# RAPGEF4, Rap guanine nucleotide exchange factor 4 in Homo sapiens

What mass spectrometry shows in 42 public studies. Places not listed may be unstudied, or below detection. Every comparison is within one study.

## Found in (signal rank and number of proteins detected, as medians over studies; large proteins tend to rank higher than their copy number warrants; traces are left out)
• prefrontal cortex; rank 850 of 8500 (1 study)
• CA1 region of hippocampus; rank 1500 of 5300 (1 study)
• iPSC-derived cortical neurons; rank 1400 of 4600 (1 study)
• white matter; rank 1900 of 6900 (1 study)
• perirhinal cortex; rank 1700 of 4900 (1 study)
• entorhinal cortex; rank 1700 of 4800 (1 study)
• cerebral cortex; rank 1900 of 5500 (3 studies, 1800 to 3100)
• premotor cortex; rank 1600 of 3700 (1 study)
• temporal cortex; rank 1900 of 4800 (2 studies, 1800 to 2000)
• cerebellum; rank 1700 of 3700 (5 studies, 1300 to 2400)
• hippocampus; rank 2100 of 4200 (3 studies, 1600 to 2700)
• brain; rank 2600 of 5100 (1 study)
• substantia nigra; rank 2600 of 5000 (2 studies, 2200 to 3100)
• Flp-In T-REx 293 cells; rank 3400 of 8300 (1 study)
• cortical organoids; rank 3000 of 6100 (1 study)
• parietal cortex; rank 2400 of 3700 (1 study)
• Purkinje cells; rank 2300 of 3400 (1 study)
• occipital cortex; rank 2500 of 3800 (1 study)
• frontal cortex; rank 3300 of 5100 (2 studies, 1900 to 4700)
• MEL202 R625G-DEG cells; rank 4600 of 7900 (1 study)
• midbrain organoids; rank 4200 of 6300 (1 study)
• SH-SY5Y cells; rank 5100 of 9400 (3 studies, 4800 to 5200)
• Mast97 cells; rank 5100 of 8700 (1 study)
• KCNR cells; rank 5300 of 8700 (1 study)
• pancreatic neuroendocrine neoplasm; rank 4700 of 7000 (1 study)
• MAST109 cells; rank 5700 of 8700 (1 study)

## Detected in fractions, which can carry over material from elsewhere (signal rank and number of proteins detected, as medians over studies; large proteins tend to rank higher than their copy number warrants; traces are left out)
• brain, sarkosyl-insoluble fraction; rank 280 of 2500 (1 study)
• cerebral cortex, sarkosyl-insoluble fraction; rank 260 of 1800 (1 study)
• angular gyrus, sarkosyl-insoluble fraction; rank 520 of 7500 (1 study)
• cerebral cortex, synaptoneurosomes; rank 1200 of 5400 (1 study)

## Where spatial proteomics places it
• plasma membrane (UniProt gives cytoplasm and membrane); iNeurons

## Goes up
• human hiPSC-derived Ngn2-induced neurons vs human hiPSCs; Ngn2-induced neurons (18 days) vs hiPSCs: 28× (n=2)
• human iPSC-derived NGN2-induced glial-free excitatory neurons (igNeurons) differentiated from iPSCs; 9 days of differentiation vs undifferentiated iPSCs: quantified only in Day 9 (n=3)
• human iPSC-derived NGN2-induced glial-free excitatory neurons (igNeurons) differentiated from iPSCs; day 40 neurons vs undifferentiated iPSCs: quantified only in Day 40 (n=3)
• human iPSC-derived cells carrying doxycycline-inducible NGN2, cultured feeder-free; day 7 of neuronal induction vs undifferentiated iPSCs: quantified only in Day 7 neurons (n=3)
• human iPSC-derived cells carrying doxycycline-inducible NGN2, cultured feeder-free; day 14 of neuronal induction vs undifferentiated iPSCs: quantified only in Day 14 neurons (n=3)
• human KOLF2.1J iPSCs differentiated into neurons in culture; day 10 of neuronal differentiation vs undifferentiated iPSCs: quantified only in day 10 (n=5)
• human KOLF2.1J iPSCs differentiated into neurons in culture; day 14 of neuronal differentiation vs undifferentiated iPSCs: quantified only in day 14 (n=5)
• human KOLF2.1J iPSCs differentiated into neurons in culture; day 21 of neuronal differentiation vs undifferentiated iPSCs: quantified only in day 21 (n=5)
• human KOLF2.1J iPSCs differentiated into neurons in culture; day 28 of neuronal differentiation vs undifferentiated iPSCs: quantified only in day 28 (n=5)
• human SH-SY5Y neuroblastoma cells; retinoic acid (7 days) vs vehicle: quantified only in RA 7 d (n=3)
• human SH-SY5Y neuroblastoma cells; differentiation for 10 days vs undifferentiated, wild type: quantified only in WT differentiated 10 (n=3)
• human UM-Chor1 chordoma cells expressing Cas9; TBXT-inhibiting DARPin D4 vs control DARPin E3_5, both with IGFBP3 knockout: 2× (n=3)

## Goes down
• human SH-SY5Y neuroblastoma cells; differentiated vs undifferentiated, wild type: quantified only in Undiff WT (n=3)